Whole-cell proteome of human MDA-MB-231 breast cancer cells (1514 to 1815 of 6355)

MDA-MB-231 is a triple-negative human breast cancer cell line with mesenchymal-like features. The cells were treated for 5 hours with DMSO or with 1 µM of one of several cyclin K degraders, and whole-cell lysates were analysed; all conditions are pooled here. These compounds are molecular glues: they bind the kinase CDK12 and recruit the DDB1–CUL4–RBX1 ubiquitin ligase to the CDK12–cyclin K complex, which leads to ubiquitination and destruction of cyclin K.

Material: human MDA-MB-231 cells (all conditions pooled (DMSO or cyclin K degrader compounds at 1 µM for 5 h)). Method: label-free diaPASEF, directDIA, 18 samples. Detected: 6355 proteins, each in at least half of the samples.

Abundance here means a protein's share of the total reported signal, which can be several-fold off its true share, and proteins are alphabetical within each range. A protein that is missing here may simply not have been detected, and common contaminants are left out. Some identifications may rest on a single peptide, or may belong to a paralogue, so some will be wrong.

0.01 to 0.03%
ABCD3 (ATP-binding cassette sub-family D member 3); ACADM (Medium-chain specific acyl-CoA dehydrogenase, mitochondrial); ACBD3 (Golgi resident protein GCP60); ACOT8 (Acyl-coenzyme A thioesterase 8); ACYP1 (Acylphosphatase-1); ADAR (Double-stranded RNA-specific adenosine deaminase); ADD1 (Alpha-adducin); ADNP (Activity-dependent neuroprotector homeobox protein); AGPS (Alkyldihydroxyacetonephosphate synthase, peroxisomal); AKR7A2 (Aflatoxin B1 aldehyde reductase member 2).
ALDH16A1 (Aldehyde dehydrogenase family 16 member A1); ANLN (Anillin); ANXA4 (Annexin A4); AP2A2 (AP-2 complex subunit alpha-2); AP3B1 (AP-3 complex subunit beta-1); ARL6IP5 (PRA1 family protein 3); ARMC6 (Armadillo repeat-containing protein 6); ATP2B1 (Plasma membrane calcium-transporting ATPase 1); ATP5F1E/ATP5F1EP2 (ATP synthase F(1) complex subunit epsilon, mitochondrial); ATP6V1C1 (V-type proton ATPase subunit C 1).
ATP6V1H (V-type proton ATPase subunit H); BCLAF1 (Bcl-2-associated transcription factor 1); BID (BH3-interacting domain death agonist); BLVRB (Flavin reductase (NADPH)); CAVIN2 (Caveolae-associated protein 2); CBR3 (Carbonyl reductase [NADPH] 3); CCN1 (CCN family member 1); CD151 (CD151 antigen); CD2BP2 (CD2 antigen cytoplasmic tail-binding protein 2); CD47 (Leukocyte surface antigen CD47).
CD63 (CD63 antigen); CDC42BPA (Serine/threonine-protein kinase MRCK alpha); CDC42BPB (Serine/threonine-protein kinase MRCK beta); CDC73 (Parafibromin); CDK11B (Cyclin-dependent kinase 11B); CEP170 (Centrosomal protein of 170 kDa); CHORDC1 (Cysteine and histidine-rich domain-containing protein 1); CKS1B (Cyclin-dependent kinases regulatory subunit 1); CLPP (ATP-dependent Clp protease proteolytic subunit, mitochondrial); CMAS (N-acylneuraminate cytidylyltransferase).
CMBL (Carboxymethylenebutenolidase homolog); CNIH4 (Protein cornichon homolog 4); CNOT1 (CCR4-NOT transcription complex subunit 1); CNOT3 (CCR4-NOT transcription complex subunit 3); COLGALT1 (Procollagen galactosyltransferase 1); COPS2 (COP9 signalosome complex subunit 2); COPS5 (COP9 signalosome complex subunit 5); COPS6 (COP9 signalosome complex subunit 6); COPS7A (COP9 signalosome complex subunit 7a); COX7A2 (Cytochrome c oxidase subunit 7A2, mitochondrial).
CRTAP (Cartilage-associated protein); CSTF1 (Cleavage stimulation factor subunit 1); CSTF3 (Cleavage stimulation factor subunit 3); CTNNA1 (Catenin alpha-1); CYB5B (Cytochrome b5 type B); CYB5R1 (NADH-cytochrome b5 reductase 1); CYFIP1 (Cytoplasmic FMR1-interacting protein 1); CYRIB (CYFIP-related Rac1 interactor B); DCK (Deoxycytidine kinase); DCTPP1 (dCTP pyrophosphatase 1).
DECR1 (2,4-dienoyl-CoA reductase [(3E)-enoyl-CoA-producing], mitochondrial); DIS3 (Exosome complex exonuclease RRP44); DLST (Dihydrolipoyllysine-residue succinyltransferase component of 2-oxoglutarate dehydrogenase complex, mitochondrial); DNAJA4 (DnaJ homolog subfamily A member 4); DNAJC3 (DnaJ homolog subfamily C member 3); DNMBP (Dynamin-binding protein); DRAP1 (Dr1-associated corepressor); DTD1 (D-aminoacyl-tRNA deacylase 1); DUSP3 (Dual specificity protein phosphatase 3); DYNC1LI2 (Cytoplasmic dynein 1 light intermediate chain 2).
EHD4 (EH domain-containing protein 4); EMD (Emerin); EPB41L2 (Band 4.1-like protein 2); EPHB2 (Ephrin type-B receptor 2); EPS15L1 (Epidermal growth factor receptor substrate 15-like 1); ERLIN2 (Erlin-2); ESYT2 (Extended synaptotagmin-2); EXOSC1 (Exosome complex component CSL4); EXOSC2 (Exosome complex component RRP4); FAHD1 (Oxaloacetate tautomerase FAHD1, mitochondrial).
FAM3C (Protein FAM3C); FAM98B (Protein FAM98B); FHL2 (Four and a half LIM domains protein 2); FIS1 (Mitochondrial fission 1 protein); FMNL1 (Formin-like protein 1); FNDC3B (Fibronectin type III domain-containing protein 3B); FRG1 (Protein FRG1); FTSJ3 (pre-rRNA 2'-O-ribose RNA methyltransferase FTSJ3); FXR2 (RNA-binding protein FXR2); GAMT (Guanidinoacetate N-methyltransferase).
GAR1 (H/ACA ribonucleoprotein complex subunit 1); GATD1 (Glutamine amidotransferase-like class 1 domain-containing protein 1); GATD3 (Glutamine amidotransferase-like class 1 domain-containing protein 3, mitochondrial); GBA1 (Lysosomal acid glucosylceramidase); GGA2 (ADP-ribosylation factor-binding protein GGA2); GIPC1 (PDZ domain-containing protein GIPC1); GLMN (Glomulin); GNE (Bifunctional UDP-N-acetylglucosamine 2-epimerase/N-acetylmannosamine kinase); GNPNAT1 (Glucosamine 6-phosphate N-acetyltransferase); GOLGA4 (Golgin subfamily A member 4).
GORASP2 (Golgi reassembly-stacking protein 2); GPATCH4 (G patch domain-containing protein 4); GPKOW (G-patch domain and KOW motifs-containing protein); GPS1 (COP9 signalosome complex subunit 1); HAUS7 (HAUS augmin-like complex subunit 7); HEXIM1 (Protein HEXIM1); HLA-DRB1 (HLA class II histocompatibility antigen, DRB1 beta chain); HSDL2 (Hydroxysteroid dehydrogenase-like protein 2); HSPBP1 (Hsp70-binding protein 1); HTATIP2 (Protein HTATIP2).
IDH1 (Isocitrate dehydrogenase [NADP] cytoplasmic); IFIT1 (Antiviral innate immune response effector IFIT1); IGF2BP2 (Insulin-like growth factor 2 mRNA-binding protein 2); IGF2R (Cation-independent mannose-6-phosphate receptor); IGFBP7 (Insulin-like growth factor-binding protein 7); IL18 (Interleukin-18); INF2 (Inverted formin-2); IPO9 (Importin-9); ITGB4 (Integrin beta-4); JAGN1 (Protein jagunal homolog 1).
JPT1 (Jupiter microtubule associated homolog 1); KPNA1 (Importin subunit alpha-5); KPNA3 (Importin subunit alpha-4); KTN1 (Kinectin); LARP4 (La-related protein 4); LAS1L (Ribosomal biogenesis protein LAS1L); LLPH (Protein LLP homolog); LMO7 (LIM domain only protein 7); LPP (Lipoma-preferred partner); LRBA (Lipopolysaccharide-responsive and beige-like anchor protein).
LRRK1 (Leucine-rich repeat serine/threonine-protein kinase 1); LSM7 (U6 snRNA-associated Sm-like protein LSm7); LSS (Lanosterol synthase); MAN2A1 (Alpha-mannosidase 2); MAPK13 (Mitogen-activated protein kinase 13); MAVS (Mitochondrial antiviral-signaling protein); MCMBP (Mini-chromosome maintenance complex-binding protein); MELTF (Melanotransferrin); MESD (LRP chaperone MESD); METAP1 (Methionine aminopeptidase 1).
MSH6 (DNA mismatch repair protein Msh6); MTCL2 (Microtubule cross-linking factor 2); MTDH (Protein LYRIC); MTPN (Myotrophin); MYADM (Myeloid-associated differentiation marker); MYEF2 (Myelin expression factor 2); MYO1G/MYO1D (Unconventional myosin-Ig); NAA16 (N-alpha-acetyltransferase 16, NatA auxiliary subunit); NAA50 (N-alpha-acetyltransferase 50); NACA4P (Putative nascent polypeptide-associated complex subunit alpha-like protein).
NAPG (Gamma-soluble NSF attachment protein); NAT10 (RNA cytidine acetyltransferase); NELFCD (Negative elongation factor C/D); NKRF (NF-kappa-B-repressing factor); NOXRED1 (NADP-dependent oxidoreductase domain-containing protein 1); NQO2 (Ribosyldihydronicotinamide dehydrogenase [quinone]); NR3C1 (Glucocorticoid receptor); NRDC (Nardilysin); NRGN (Neurogranin); NTMT1 (N-terminal Xaa-Pro-Lys N-methyltransferase 1).
NUCB2 (Nucleobindin-2); NUP205 (Nuclear pore complex protein Nup205); NUP43 (Nucleoporin Nup43); NUP58 (Nucleoporin p58/p45); OGDH (2-oxoglutarate dehydrogenase complex component E1); OSTF1 (Osteoclast-stimulating factor 1); OXR1 (Oxidation resistance protein 1); PABPC3 (Polyadenylate-binding protein 3); PAIP1 (Polyadenylate-binding protein-interacting protein 1); PARP4 (Protein mono-ADP-ribosyltransferase PARP4).
PCM1 (Pericentriolar material 1 protein); PDCD10 (Programmed cell death protein 10); PDCD6 (Programmed cell death protein 6); PDHA1 (Pyruvate dehydrogenase E1 component subunit alpha, somatic form, mitochondrial); PGM3 (Phosphoacetylglucosamine mutase); PLD3 (5'-3' exonuclease PLD3); PLOD3 (Multifunctional procollagen lysine hydroxylase and glycosyltransferase LH3); PML (Protein PML); PMM2 (Phosphomannomutase 2); POLD1 (DNA polymerase delta catalytic subunit).
POLR1C (DNA-directed RNA polymerases I and III subunit RPAC1); POLR2B (DNA-directed RNA polymerase II subunit RPB2); POLR2H (DNA-directed RNA polymerases I, II, and III subunit RPABC3); PPAT (Amidophosphoribosyltransferase); PPID (Peptidyl-prolyl cis-trans isomerase D); PPIL3 (Peptidyl-prolyl cis-trans isomerase-like 3); PPP1CB (Serine/threonine-protein phosphatase PP1-beta catalytic subunit); PPP2R5C (Serine/threonine-protein phosphatase 2A 56 kDa regulatory subunit gamma isoform); PRCC (Proline-rich protein PRCC); PRKCA (Protein kinase C alpha type).
PRPF6 (Pre-mRNA-processing factor 6); PRPS2 (Ribose-phosphate pyrophosphokinase 2); PSMD10 (26S proteasome non-ATPase regulatory subunit 10); PSMD5 (26S proteasome non-ATPase regulatory subunit 5); PSMF1 (Proteasome inhibitor PI31 subunit); PTBP3 (Polypyrimidine tract-binding protein 3); QKI (KH domain-containing RNA-binding protein QKI); RAB1C (Putative Ras-related protein Rab-1C); RAB21 (Ras-related protein Rab-21); RAB3GAP2 (Rab3 GTPase-activating protein non-catalytic subunit).
RBBP9 (Serine hydrolase RBBP9); RBM17 (Splicing factor 45); RFTN1 (Raftlin); RIGI (Antiviral innate immune response receptor RIG-I); RNF114 (E3 ubiquitin-protein ligase RNF114); RNF20 (E3 ubiquitin-protein ligase BRE1A); RNF214 (RING finger protein 214); RNF40 (E3 ubiquitin-protein ligase BRE1B); ROCK2 (Rho-associated protein kinase 2); RSL24D1 (Probable ribosome biogenesis protein RLP24).
SCAF4 (SR-related and CTD-associated factor 4); SEPHS1 (Selenide, water dikinase 1); SERPINE1 (Plasminogen activator inhibitor 1); SETD7 (Histone-lysine N-methyltransferase SETD7); SF3B4 (Splicing factor 3B subunit 4); SHOC2 (Leucine-rich repeat protein SHOC-2); SLC25A24 (Mitochondrial adenyl nucleotide antiporter SLC25A24); SLC25A4 (ADP/ATP translocase 1); SLC7A5 (Large neutral amino acids transporter small subunit 1); SLK (STE20-like serine/threonine-protein kinase).
SMAP (Small acidic protein); SMARCA2 (SWI/SNF-related matrix-associated actin-dependent regulator of chromatin subfamily A member 2); SMARCC1 (SWI/SNF complex subunit SMARCC1); SMNDC1 (Survival of motor neuron-related-splicing factor 30); SNRPB2 (U2 small nuclear ribonucleoprotein B''); SNW1 (SNW domain-containing protein 1); SON (Protein SON); SP100 (Nuclear autoantigen Sp-100); SPART (Spartin); SQOR (Sulfide:quinone oxidoreductase, mitochondrial).
SSBP1 (Single-stranded DNA-binding protein, mitochondrial); STX12 (Syntaxin-12); SUPT6H (Transcription elongation factor SPT6); SUZ12 (Polycomb protein SUZ12); SVIL (Supervillin); SYPL1 (Synaptophysin-like protein 1); TACC1 (Transforming acidic coiled-coil-containing protein 1); TCEA1 (Transcription elongation factor A protein 1); TCERG1 (Transcription elongation regulator 1); TCF7 (Transcription factor 7).
TGFB1I1 (Transforming growth factor beta-1-induced transcript 1 protein); THBS1 (Thrombospondin-1); THOP1 (Thimet oligopeptidase); THUMPD1 (THUMP domain-containing protein 1); TIGAR (Fructose-2,6-bisphosphatase TIGAR); TIPRL (TIP41-like protein); TM9SF4 (Transmembrane 9 superfamily member 4); TMEM33 (Transmembrane protein 33); TOP1 (DNA topoisomerase 1); TPM2 (Tropomyosin beta chain).
TRAP1 (Heat shock protein 75 kDa, mitochondrial); TRIP10 (Cdc42-interacting protein 4); TXNL1 (Thioredoxin-like protein 1); TYMS (Thymidylate synthase); UACA (Uveal autoantigen with coiled-coil domains and ankyrin repeats); UBAP2 (Ubiquitin-associated protein 2); UBE2T (Ubiquitin-conjugating enzyme E2 T); UBE2Z (Ubiquitin-conjugating enzyme E2 Z); UBE3A (Ubiquitin-protein ligase E3A); UBR4 (E3 ubiquitin-protein ligase UBR4).
UFM1 (Ubiquitin-fold modifier 1); URB1 (Nucleolar pre-ribosomal-associated protein 1); VAMP8 (Vesicle-associated membrane protein 8); VPS51 (Vacuolar protein sorting-associated protein 51 homolog); WASL (Actin nucleation-promoting factor WASL); WBP2 (WW domain-binding protein 2); WDR12 (Ribosome biogenesis protein WDR12); WDR43 (WD repeat-containing protein 43); XPNPEP1 (Xaa-Pro aminopeptidase 1); XPO5 (Exportin-5).
ZNF706 (Zinc finger protein 706); ZNRD2 (Protein ZNRD2); ZRANB2 (Zinc finger Ran-binding domain-containing protein 2).

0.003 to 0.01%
AP2S1 (AP-2 complex subunit sigma); ATG3 (Ubiquitin-like-conjugating enzyme ATG3); ATP6V0D1 (V-type proton ATPase subunit d 1); DCTN5 (Dynactin subunit 5); DDX50 (ATP-dependent RNA helicase DDX50); DIAPH3 (Protein diaphanous homolog 3); DNMT1 (DNA (cytosine-5)-methyltransferase 1); ERBIN (Erbin); GMPR2 (GMP reductase 2); IDE (Insulin-degrading enzyme); IRF2BP2 (Interferon regulatory factor 2-binding protein 2); LIMCH1 (LIM and calponin homology domains-containing protein 1); MAPRE2 (Microtubule-associated protein RP/EB family member 2); MRFAP1 (MORF4 family-associated protein 1); NAXE (NAD(P)H-hydrate epimerase).
NDUFA8 (NADH dehydrogenase [ubiquinone] 1 alpha subcomplex subunit 8); NDUFAF2 (NADH dehydrogenase [ubiquinone] 1 alpha subcomplex assembly factor 2); NUDT2 (Bis(5'-nucleosyl)-tetraphosphatase [asymmetrical]); PREP (Prolyl endopeptidase); PRP4K (Serine/threonine-protein kinase PRP4 homolog); PTGR1 (Prostaglandin reductase 1); SRPRB (Signal recognition particle receptor subunit beta); STK10 (Serine/threonine-protein kinase 10); TNKS1BP1 (182 kDa tankyrase-1-binding protein); TPX2 (Targeting protein for Xklp2); TSN (Translin); UBE4A (Ubiquitin conjugation factor E4 A); WBP11 (WW domain-binding protein 11); WDR5 (WD repeat-containing protein 5).